Cavia porcellus ADD1 (Aldolase_II domain-containing protein)

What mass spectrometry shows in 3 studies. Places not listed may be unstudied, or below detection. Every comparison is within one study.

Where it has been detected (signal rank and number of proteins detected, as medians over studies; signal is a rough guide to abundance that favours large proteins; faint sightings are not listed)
choroid — rank 380 of 6700 (1 study)
retina — rank 480 of 6600 (1 study)
sclera — rank 560 of 6100 (1 study)
cochlea — rank 600 of 1300 (1 study)

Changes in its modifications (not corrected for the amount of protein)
T17 phosphorylation (XP_004999948.1): aortic constriction plus isoproterenol heart failure vs sham control [left ventricle free wall of guinea pig hearts]: 1.9x higher (n=4)
T672 phosphorylation (XP_004999948.1): aortic constriction plus isoproterenol heart failure vs sham control [left ventricle free wall of guinea pig hearts]: 1.4x higher (n=4)